Caenorhabditis elegans Collagen alpha-2(IV) chain (let-2)

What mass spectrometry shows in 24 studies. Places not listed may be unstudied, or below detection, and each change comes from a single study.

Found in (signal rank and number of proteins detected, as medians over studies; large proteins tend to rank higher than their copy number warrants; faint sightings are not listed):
* adult worm: no. 290 of 2100 (1 study)
* L4 larva: no. 410 of 3800 (2 studies, 260 to 570)
* gravid adult: no. 550 of 3400 (1 study)
* whole body: no. 840 of 5100 (5 studies, 200 to 1200)
* whole worm: no. 570 of 1400 (1 study)
* young adult: no. 1100 of 5200 (2 studies, 640 to 1700)
* whole animal: no. 1300 of 5000 (3 studies, 620 to 2000)
* whole organism: no. 1200 of 3800 (5 studies, 240 to 1700)
* gonad: no. 1700 of 2500 (1 study)

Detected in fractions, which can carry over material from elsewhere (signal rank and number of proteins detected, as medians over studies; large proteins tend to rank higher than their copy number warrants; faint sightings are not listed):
* L4 larva, mitochondria: no. 740 of 5900 (1 study)
* whole animal, insoluble fraction: no. 660 of 3900 (1 study)

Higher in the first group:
* adult day 10 vs adult day 1 — single whole adult Caenorhabditis elegans worms — 2-fold (n=10)
* adult day 10 vs adult day 5 — single whole adult Caenorhabditis elegans worms — 1.5-fold (n=10)
* GCN1 mutant vs wild type, young — polysome fraction of Caenorhabditis elegans — 1.8-fold (n=3)
* day 6 vs day 0, wild type — insoluble protein aggregates from Caenorhabditis elegans — 4.3-fold (n=3)
* tif-1A RNAi vs control RNAi at adult day 12 — whole adult Caenorhabditis elegans worms fed E. coli HT115 — 1.6-fold (n=5)

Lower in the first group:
* added Sip1 vs no added chaperone — insoluble fraction of lysate from non-synchronized hsp-17 deletion Caenorhabditis elegans heated at 37 °C — 5.1-fold (n=4)
* daf-2(e1370) vs wild type, both at day 15 of adulthood — whole adult C. elegans worms — 1.9-fold (n=4)

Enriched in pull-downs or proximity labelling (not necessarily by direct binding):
* TurboID::NPP-14 pull-down vs TurboID::PIE-1 3'UTR control — TurboID proximity-labelling pull-downs from adult Caenorhabditis elegans — 2.9-fold (n=3)
* ENDU-2::EGFP pull-down vs control pull-down — anti-GFP immunoprecipitates from Caenorhabditis elegans animals — quantified only in ENDU-2 IP (n=2)